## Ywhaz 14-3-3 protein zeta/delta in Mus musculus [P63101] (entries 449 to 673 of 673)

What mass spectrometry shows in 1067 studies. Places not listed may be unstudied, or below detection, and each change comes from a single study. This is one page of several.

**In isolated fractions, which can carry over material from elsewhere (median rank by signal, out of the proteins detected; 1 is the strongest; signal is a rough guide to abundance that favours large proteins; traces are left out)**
- bone marrow-derived macrophages, culture medium [no. 38 of 1200 (1 study)]
- hippocampus, synaptic membranes [no. 59 of 2900 (1 study)]
- RAW264.7 cells, culture medium [no. 29 of 680 (1 study)]
- brain, extracellular vesicles [no. 46 of 1700 (4 studies, 6 to 78)]
- embryonic fibroblasts, membranes [no. 69 of 3700 (1 study)]
- dental epithelium, cytoplasm [no. 32 of 790 (1 study)]
- striatum, synaptic membranes [no. 60 of 2700 (2 studies, 23 to 97)]
- hepatic stellate cells, cytosol [no. 67 of 3100 (1 study)]
- T-cell blasts, exosomes [no. 69 of 3100 (1 study)]
- cerebral cortex, synaptoneurosomes [no. 94 of 5500 (2 studies, 30 to 160)]
- mast cell intracellular traps, secretome [no. 27 of 440 (1 study)]
- 8661 pancreatic cancer cells, culture medium [no. 68 of 2600 (1 study)]
- Melan-a cells, culture medium [no. 39 of 850 (1 study)]
- fibroblasts, culture medium [no. 59 of 1900 (2 studies, 57 to 61)]
- brain, ribosomes [no. 25 of 340 (1 study)]
- prefrontal cortex, synaptic membranes [no. 75 of 3100 (1 study)]
- cerebral cortex, synaptic fraction [no. 56 of 1700 (1 study)]
- cultured cancer cell lines, extracellular vesicles [no. 51 of 1400 (1 study)]
- 4T1 cells, big extracellular vesicles [no. 35 of 620 (1 study)]
- embryonic fibroblasts, culture medium [no. 68 of 2300 (2 studies, 62 to 73)]
- 3T3-J2 fibroblasts, culture medium [no. 48 of 1100 (1 study)]
- Tm1 cells, culture medium [no. 45 of 940 (1 study)]
- dermal microvascular endothelial cells, extracellular vesicles [no. 89 of 3300 (1 study)]
- bone marrow, membranes [no. 140 of 8500 (1 study)]
- pancreas, soluble fraction [no. 100 of 4000 (1 study)]
- C2C12 myotubes, culture medium [no. 56 of 1200 (1 study)]
- thymus, ribosomes [no. 25 of 230 (1 study)]
- 4T1 cells, extracellular vesicles [no. 55 of 1100 (1 study)]
- embryonic stem cells, cytosol [no. 96 of 3300 (1 study)]
- cytotoxic T cells, extracellular vesicles [no. 54 of 1100 (2 studies, 38 to 71)]
- hepatocytes, culture medium [no. 62 of 1400 (1 study)]
- HCA1 hepatocellular carcinoma cells, extracellular vesicles [no. 42 of 560 (1 study)]
- hippocampus, FACS-sorted mossy fiber synaptosomes [no. 88 of 2400 (1 study)]
- embryonic stem cells, mitotic chromosomes [no. 100 of 3100 (1 study)]
- C2C12 cells, extracellular vesicles [no. 45 of 540 (1 study)]
- lung, soluble fraction [no. 86 of 1900 (1 study)]
- 4T1 cells, microvesicles [no. 43 of 460 (1 study)]
- Neuro-2a cells, insoluble fraction [no. 59 of 800 (1 study)]
- pancreas, extracellular matrix-enriched fraction [no. 77 of 1200 (1 study)]
- bone marrow-derived macrophages, extracellular vesicles [no. 64 of 830 (1 study)]
- striatum, synaptic mitochondria [no. 71 of 1000 (1 study)]
- brain endothelial cells, extracellular vesicles [no. 160 of 4900 (1 study)]
- 67NR cells, extracellular vesicles [no. 53 of 510 (1 study)]
- B16-F10 cells, extracellular vesicles [no. 93 of 1400 (2 studies, 76 to 110)]
- sciatic nerve, myelin [no. 81 of 1000 (1 study)]
- blood plasma, extracellular vesicles [no. 91 of 1200 (2 studies, 59 to 120)]
- lung, insoluble fraction [no. 120 of 2000 (1 study)]
- K7M2 cells, extracellular vesicles [no. 69 of 700 (1 study)]
- liver, post-nuclear supernatant [no. 170 of 3800 (1 study)]
- blood serum, extracellular vesicles (Mus musculus with Leishmania infantum) [no. 46 of 280 (1 study)]
- pancreatic cancer cell lines, culture medium [no. 77 of 650 (1 study)]
- testis, 80S ribosomes [no. 110 of 1400 (1 study)]
- primary myoblasts, cytoplasm [no. 190 of 3800 (1 study)]
- B16-F1R2 cells, extracellular vesicles [no. 120 of 1500 (1 study)]
- SCLC cells, extracellular vesicles [no. 150 of 2300 (1 study)]
- brain, membranes [no. 190 of 3700 (4 studies, 24 to 600)]
- kidney, nuclear extract [no. 260 of 7200 (1 study)]
- Melan-A cells, extracellular vesicles [no. 92 of 830 (1 study)]
- RAW264.7 cells, exosomes [no. 90 of 790 (1 study)]
- retina, membranes [no. 170 of 2600 (2 studies, 150 to 190)]
- dermal fibroblasts, culture medium [no. 76 of 510 (3 studies, 66 to 110)]
- epiblast stem cells, chromatin [no. 220 of 4000 (1 study)]
- tail tendon, soluble fraction [no. 170 of 2600 (1 study)]
- bronchoalveolar lavage fluid, extracellular vesicles [no. 58 of 280 (2 studies, 50 to 66)]
- skeletal muscle, cytosol [no. 140 of 1500 (1 study)]
- induced regulatory T cells, cell surface [no. 170 of 2400 (1 study)]
- kidney, ribosomes [no. 63 of 310 (1 study)]
- triceps brachii muscle, soluble fraction [no. 98 of 720 (1 study)]
- liver, cytoplasm [no. 300 of 6600 (1 study)]
- retina photoreceptor segments, photoreceptor segments [no. 210 of 3000 (1 study)]
- RAW264.7 cells, extracellular vesicles [no. 120 of 930 (1 study)]
- mouse embryonic fibroblasts, extracellular vesicles [no. 76 of 380 (1 study)]
- cortical neurons, membranes [no. 170 of 1900 (1 study)]
- liver, nucleus [no. 210 of 2800 (1 study)]
- MC3T3-E1 cells, matrix vesicles [no. 160 of 1600 (1 study)]
- pancreatic stellate cells, culture medium [no. 68 of 260 (1 study)]
- tail tendon, high salt/SDS extract [no. 140 of 1100 (1 study)]
- retina outer nuclear layer, outer nuclear layer [no. 240 of 3200 (1 study)]
- early differentiated embryonic stem cells, chromatin [no. 280 of 4200 (1 study)]
- B16-F1 cells, extracellular vesicles [no. 170 of 1500 (1 study)]
- reprogrammed hepatocytes, culture medium [no. 180 of 1700 (1 study)]
- keratinocytes, culture medium [no. 83 of 330 (1 study)]
- GT1-7 cells, light organelle pellet [no. 270 of 3500 (1 study)]
- iKras PDAC cells, RNA-bound proteins (OOPS interface) [no. 220 of 2200 (1 study)]
- splenic dendritic cells, plasma membrane [no. 180 of 1400 (1 study)]
- skeletal muscle, soluble fraction [no. 260 of 3100 (1 study)]
- brain, mitochondrial-derived vesicles [no. 88 of 330 (1 study)]
- spleen macrophages, culture medium [no. 82 of 280 (1 study)]
- embryonic stem cells, acid-extracted histones [no. 170 of 1200 (1 study)]
- spinal cord, insoluble fraction [no. 310 of 3800 (1 study)]
- GT1-7 cells, mitochondria [no. 300 of 3400 (1 study)]
- small intestinal epithelial cells, membranes [no. 410 of 6400 (1 study)]
- forebrain, integral membranes [no. 230 of 1900 (1 study)]
- intestinal organoids, mitochondria [no. 270 of 2700 (1 study)]
- liver, membranes [no. 320 of 3500 (1 study)]
- brain, myelin [no. 170 of 1000 (3 studies, 120 to 240)]
- C2C12 cells, nucleus [no. 410 of 5800 (1 study)]
- embryonic stem cells, nucleus [no. 360 of 4200 (3 studies, 79 to 550)]
- brain, peptide fraction (molecular weight cut-off filtrate) [no. 140 of 630 (1 study)]
- bone marrow-derived dendritic cells, phagosomes [no. 290 of 2300 (1 study)]
- liver, extracellular vesicles [no. 230 of 1400 (1 study)]
- lung, integral membranes [no. 290 of 2200 (1 study)]
- primary hepatocytes, culture medium [no. 350 of 2900 (1 study)]
- cerebral cortex, synaptic membranes [no. 220 of 1100 (1 study)]
- lung, extracellular vesicles [no. 340 of 2600 (1 study)]
- splenic dendritic cells, intracellular compartment [no. 260 of 1500 (1 study)]
- placenta, extracellular vesicles [no. 250 of 1200 (1 study)]
- urinary bladder, integral membranes [no. 300 of 1800 (1 study)]
- heart, mitochondria [no. 250 of 1300 (5 studies, 220 to 480)]
- embryonic stem cells, chromatin [no. 440 of 3500 (5 studies, 360 to 930)]
- heart, membranes [no. 460 of 3800 (2 studies, 380 to 540)]
- spleen, integral membranes [no. 370 of 2200 (1 study)]
- hippocampus, autophagic vesicles [no. 340 of 1800 (1 study)]
- RAW264.7 cells, phagosomes [no. 420 of 2800 (1 study)]
- heart left ventricle, soluble fraction [no. 510 of 3800 (1 study)]
- macrophages, ribosomes [no. 320 of 1400 (1 study)]
- pachytene/diplotene/diakinesis spermatocytes, chromatin [no. 400 of 2000 (1 study)]
- brain, pericentric heterochromatin [no. 500 of 2800 (1 study)]
- adipocytes, extracellular vesicles [no. 400 of 1800 (1 study)]
- skeletal muscle, myofibrillar fraction [no. 310 of 1100 (1 study)]
- embryonic stem cells, nuclear extract [no. 550 of 3200 (2 studies, 320 to 780)]
- neocortex, 80S ribosomes [no. 480 of 2200 (1 study)]
- brown adipose tissue, mitochondria [no. 690 of 4300 (1 study)]
- pluripotent stem cells, chromatin [no. 780 of 5600 (1 study)]
- liver, nuclear extract [no. 850 of 6500 (1 study)]
- bone marrow-derived macrophages, phagosomes [no. 490 of 2100 (1 study)]
- hepatic stellate cells, membranes [no. 680 of 3900 (1 study)]
- neocortex, polysomes [no. 480 of 2000 (1 study)]
- J774 macrophages, light membranes [no. 640 of 3100 (1 study)]
- liver, mitochondria [no. 630 of 2700 (1 study)]
- gastrocnemius muscle, soluble fraction [no. 790 of 4300 (1 study)]
- mesothelial cells, cytosol [no. 790 of 4200 (1 study)]
- kidney, integral membranes [no. 520 of 1700 (1 study)]
- intestine, integral membranes [no. 550 of 1900 (1 study)]

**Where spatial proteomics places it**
- cytosol [RAW264.7 cells]
- cytoplasm [liver]

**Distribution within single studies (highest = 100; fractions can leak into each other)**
- 4-cell embryo 100, 8-cell embryo 100, 2-cell embryo 90, germinal vesicle oocytes 81, down to blastocyst 32
- telencephalon 100, cerebellum 62, spleen 56, lung 42, down to heart 27
- brain 100, kidney 34, liver 26
- spleen 100, thymus 94, lung 54, kidney 10
- 4-cell embryo 100, late 2-cell embryo 100, morula 97, late 1-cell embryo 90, down to blastocyst 29
- brain nucleus 100, liver nucleus 25, brain pericentric heterochromatin 6, liver pericentric heterochromatin 3
- tendon 100, muscle-tendon junction 51, skeletal muscle 37
- microglia 100, cultured microglia 69, BV-2 cells 39
- brain 100, kidney 39, liver 21
- brain 100, large intestine 52, stomach 52, lung 50, down to skeletal muscle 16
- fractions of neural stem cells: cytosol 100, whole 54, nucleus 20

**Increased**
- day 17 vs day 15 [amniotic fluid of mouse fetuses]: 4.1× (n=3)
- day 17 vs day 11 [amniotic fluid of mouse fetuses]: 2.3× (n=3)
- rapamycin vs no rapamycin, both with anti-IgM + anti-CD40 + IL-4 [primary B cells from mouse lymph nodes, activated in culture]: 1.8× (n=3)
- Candida albicans infection vs naive, in wild-type mice [blood plasma of C57BL/6J wild-type mice]: 5.3× (n=6)
- yeast infection (72 h) vs naive, in wild-type mice [blood plasma of 8-week-old C57BL/6J wild-type mice]: 5.3× (n=6)
- cold (5 °C) vs thermoneutral (30 °C), 3 weeks [small-protein-enriched blood plasma of male C57BL/6J mice]: 1.6× (n=8)
- malaria-associated ARDS at 7 days post-infection vs uninfected control [serum of adult male DBA/2 mice]: 8.8× (n=4)
- malaria-associated ARDS at 9 days post-infection vs uninfected control [serum of adult male DBA/2 mice]: 6.8× (n=4)
- A30P alpha-synuclein transgenic vs wild type, at 18 months of age [cerebrospinal fluid of mice]: 2.2× (n=6)
- 18 months vs 3 months of age, A30P transgenic [cerebrospinal fluid of mice]: 5.1× (n=6)
- medium from Atg7 knockout adipocytes vs medium from wild type adipocytes, both on high-fat diet [medium conditioned for 24 h by gonadal white adipose tissue adipocytes from high-fat-diet-fed mice]: 1.5× (n=4)
- Bud23 knockout (Mck-Cre) vs Cre-negative littermate control [hearts of 26-day-old Bud23 fl/fl mice]: 1.7× (n=3)
- heterozygous Chchd10 mutant knock-in vs wild type [heart tissue of mice]: 1.4× (n=4)
- day 4 neutrophils vs day 0 progenitors, control cells [neutrophils differentiated from mouse Hoxb8 cells for 4 days vs mouse Hoxb8 cell-derived progenitors, before differentiation]: 2× (n=3)
- MYC-driven hepatocellular carcinoma (MYC on) vs normal liver (MYC off) [liver of LAP-tTA/tetO-MYC mice]: 2.5× (n=9)
- hepatocyte Tsc1 knockout with RagA GTP vs wild type [livers of adult female mice after 24 h fasting]: 1.4× (n=4)
- hepatocyte-specific Atg7 knockout vs control [cytoplasmic fraction of livers from 3-month-old C57BL/6 mice]: 2.2×
- hepatocyte Atg7 knockout with p62 S351A vs control [cytoplasmic fraction of livers from 3-month-old C57BL/6 mice]: 1.9×
- Neisseria OMVs (50 µg/mL, 24 h) vs PBS [mouse macrophages in culture]: 1.5× (n=3)
- IL-4 and IL-33 vs untreated [cultured primary mouse mast cells]: 1.8× (n=4)
- IgE, IL-4 and IL-33 vs untreated [cultured primary mouse mast cells]: 2.1× (n=4)
- monocytic MDSC vs TAM [purified monocytic myeloid-derived suppressor cells differentiated ex vivo from bone marrow of C57BL/6 mice vs ex vivo differentiated bone marrow-derived myeloid cells of C57BL/6 mice cultured in B16F0-MCSF conditioned medium]: 2.4× (n=3)
- postnatal day 5 vs day 2 [oocytes isolated from mouse ovaries]: 1.6× (n=6)
- Pkp2 conditional knockout vs control [right ventricle of mice]: 1.6× (n=5)
- 4 weeks vs 1 week of age [spleen of C57BL/6J mice]: 1.8× (n=10)
- 4 weeks of hormone pellet vs before treatment [urine of mice]: 8× (n=8)

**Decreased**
- anti-CD40 + IL-4 (40 h) vs naive [B cells purified from lymph nodes of adult C57BL/6 mice]: 1.7× (n=3)
- anti-IgM + anti-CD40 + IL-4 (40 h) vs naive [B cells purified from lymph nodes of adult C57BL/6 mice]: 1.6× (n=3)
- anti-IgM + IL-4 (40 h) vs naive [B cells purified from lymph nodes of adult C57BL/6 mice]: 1.7× (n=3)
- blastocyst vs full-grown oocyte [blastocysts from C57BL/6J female x PWK/PhJ male mice, cultured in vitro from 8-cell embryos vs full-grown oocytes of C57BL/6J female mice]: 4× (n=2)
- Igf2 GGCT motif deletion vs wild type [C2C12 mouse myoblast cell lysates]: 1.7×
- CD3/CD28 activation for 48 h vs non-stimulated, empty vector [primary CD4+ T cells from mice transduced with an empty vector]: 1.6× (n=4)
- CD3/CD28 stimulation for 48 h vs not stimulated, Foxk1 knockout [CD8+ T cells from wild-type mice]: 1.7× (n=4)
- wild-type C. rodentium-attached cells (6 dpi) vs uninfected [EpCAM+ colonic epithelial cells sorted from distal colon of C57BL/6 mice]: 2.3× (n=3)
- CRM12 C. rodentium-attached cells (6 dpi) vs uninfected [EpCAM+ colonic epithelial cells sorted from distal colon of C57BL/6 mice]: 2.3× (n=3)
- C. rodentium-attached vs non-attached cells, wild-type infection at 6 dpi [EpCAM+ colonic epithelial cells sorted from distal colon of C57BL/6 mice]: 1.4× (n=3)
- C. rodentium-attached vs non-attached cells, CRM12 infection at 6 dpi [EpCAM+ colonic epithelial cells sorted from distal colon of C57BL/6 mice]: 1.5× (n=3)
- wild-type Citrobacter rodentium infection vs uninfected [intestinal epithelial cells isolated from the colon of mice]: 1.6× (n=2)
- AML1-ETO-driven vs MLL-AF9-driven leukemia [leukemia stem cell-enriched GFP+Kit+ bone marrow cells from mice transplanted with LSK cells transduced with an oncogene]: 1.6× (n=4)
- p62 T352A knock-in vs p62 wild type, both with hepatocyte Atg7 knockout [cytoplasmic fraction of livers from 3-month-old C57BL/6 mice]: 1.8×
- 24 h activation with anti-CD3/CD28 vs resting, young mice [naive CD4+ T cells purified from spleens of mice]: 1.6× (n=3)
- old vs young [back skin of mice]: 1.9× (n=4)
- activated (CD11a-positive) vs control (CD11a-negative) CD4+ T cells, in P2rx7 knockout mice [flow-sorted splenic CD4+ T cells from Plasmodium chabaudi-infected mice at day 6 of infection]: 1.9× (n=3)

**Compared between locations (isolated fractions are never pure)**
- MDVs vs parental mitochondria, PINK1 wild-type [Mus musculus brain]: 3.4× lower (n=3)
- MDVs vs parental mitochondria, PINK1 knockout [Mus musculus brain]: 3× lower (n=3)
- pericentric heterochromatin vs whole nuclei, brain [Mus musculus brain]: 13× lower (n=3)
- brain capillary fraction vs whole brain lysate [Mus musculus]: 11× lower (n=4)
- isolated brain endothelial cells vs full brain tissue [Mus musculus]: 3.2× lower (n=4)
- kidney vs liver [Mus musculus ribosomes]: 2.7× higher (n=4)
- kidney vs brain [Mus musculus]: 3× lower (n=2)
- kidney vs brain [Mus musculus]: 2.6× lower (n=2)
- kidney vs liver, ZT4 [Mus musculus nuclear extract]: 3.2× higher (n=3)
- kidney vs liver, ZT7 [Mus musculus nuclear extract]: 4.3× higher (n=3)
- liver vs brain [Mus musculus]: 3.9× lower (n=2)
- pericentric heterochromatin vs whole nuclei, liver [Mus musculus liver]: 5.3× lower (n=3)
- liver vs brain [Mus musculus]: 4.8× lower (n=2)
- lung vs kidney [Mus musculus]: 4.9× higher (n=3)
- lung vs liver [Mus musculus membranes]: 2.6× higher (n=3)
- lung vs liver, ZT7 [Mus musculus nuclear extract]: 8.4× higher (n=3)
- lung vs liver, ZT10 [Mus musculus nuclear extract]: 4.1× higher (n=3)
- nucleus vs whole cell input [mouse neural stem cells]: 2.8× lower (n=4)
- nucleus vs cytosol [mouse neural stem cells]: 5.3× lower (n=4)
- sorted mast cells vs total peritoneal exudate cells [Mus musculus]: 2× higher (n=6)
- epithelial cell-enriched fraction vs whole jejunum tissue [Mus musculus]: 1.7× lower (n=9)
- TIS vs parental cell lysate [Mus musculus T-cell blasts]: 2.4× higher (n=3)
- exosomes vs parental cell lysate [Mus musculus T-cell blasts]: 2.8× higher (n=3)
- TIS vs parental cell lysate [Mus musculus T-cell blasts]: 4× higher (n=3)
- exosomes vs parental cell lysate [Mus musculus T-cell blasts]: 2.1× higher (n=3)
- telencephalon vs cerebellum [Mus musculus]: 1.6× higher (n=4)
- tendon vs central muscle [soleus muscle of mice, dissected into parts]: 2.9× higher (n=4)

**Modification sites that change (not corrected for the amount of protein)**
- K49 lactylation (P63101): controlled cortical impact vs sham [cortex of mice]: 2.1× lower (n=5)
- S207 phosphorylation (P63101): chronic insulin vs untreated, both insulin-stimulated [mouse 3T3-L1 adipocytes differentiated in culture]: 1.6× higher (n=4)
- S207 phosphorylation (P63101): low dose SKF vs vehicle [striatum of mice]: 44× higher (n=4)
- S210 phosphorylation (P63101): TNF vs untreated, both unstimulated [mouse 3T3-L1 adipocytes differentiated in culture]: 1.9× higher (n=4)
- S28 phosphorylation (P63101): human ULK1 re-expression vs vector control, both starved in HBSS [ULK1/ULK2 double knockout mouse embryonic fibroblasts]: 5× higher (n=5)
- Y125 phosphotyrosine (P63101): Fgfr2 lacking exon 18 vs full-length Fgfr2 [mouse NMuMG mammary epithelial cells stably expressing the indicated construct]: 1.7× higher (n=3)
- Y211 phosphorylation (P63101): Fgfr2 lacking exon 18 overexpression vs GFP [mouse NMuMG mammary epithelial cells stably expressing the indicated construct]: quantified only in Fgfr2-dE18 (n=4)
- Y211 phosphorylation (P63101): Fgfr2 lacking exon 18 fused to Bicc1 vs full-length Fgfr2 fused to Bicc1 [mouse NMuMG mammary epithelial cells stably expressing the indicated construct]: 2.7× higher (n=3)